# Rattus norvegicus Fgf1 – Fibroblast growth factor 1

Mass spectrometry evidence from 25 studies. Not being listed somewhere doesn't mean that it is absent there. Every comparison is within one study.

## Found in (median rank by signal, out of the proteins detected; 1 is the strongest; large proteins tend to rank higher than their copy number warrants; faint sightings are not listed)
* trigeminal ganglion | #350 of 4800 (1 study)
* heart | #1100 of 4300 (8 studies, middle half 850 to 1400)
* right ventricle | #1400 of 5300 (1 study)
* left ventricle | #1500 of 5400 (1 study)
* left atrium | #1600 of 5600 (1 study)
* heart left ventricle | #1400 of 3300 (4 studies, 1000 to 1600)
* right atrium | #1800 of 5700 (1 study)
* spinal cord | #1900 of 5500 (4 studies, 1500 to 2200)
* heart ventricle | #1300 of 2100 (1 study)
* submandibular gland | #2400 of 4700 (1 study)
* lung | #2700 of 5100 (1 study)
* kidney | #3300 of 7300 (3 studies, 3200 to 3300)
* brain | #3000 of 5800 (2 studies, 2000 to 3900)
* bone marrow mesenchymal stromal cells | #3300 of 7300 (1 study)

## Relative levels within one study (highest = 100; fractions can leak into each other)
* heart 100, lung 13, spleen 10, kidney 8, down to brain 4

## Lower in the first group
* Tbx18 transduction vs GFP transduction [neonatal rat ventricular myocytes in culture]: 2.4x (n=5)

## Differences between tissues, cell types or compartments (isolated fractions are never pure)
* right atrium vs right ventricle [heart tissue of rats]: 1.7x lower (n=3)
* skeletal muscle vs heart [Rattus norvegicus]: 12x lower (n=8, technical repeats)